Yersinia pestis 2-oxoglutarate reductase (serA) [A0A5P8YCN9]

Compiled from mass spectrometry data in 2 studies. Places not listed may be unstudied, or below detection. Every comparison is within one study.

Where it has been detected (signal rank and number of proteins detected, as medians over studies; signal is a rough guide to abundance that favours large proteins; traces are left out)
cultured cells | rank 580 of 1600 (1 study)
flea proventriculus (Yersinia pestis with Xenopsylla cheopis) | rank 860 of 1300 (1 study)

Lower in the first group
Yersinia pestis KIM10+ grown in LB broth at 21 °C to mid-exponential phase | hdfR deletion vs wild type, grown at 21 °C | 1.9-fold (n=5)
Yersinia pestis KIM10+ grown in LB broth at 37 °C to mid-exponential phase | hdfR deletion vs wild type, grown at 37 °C | 1.9-fold (n=5)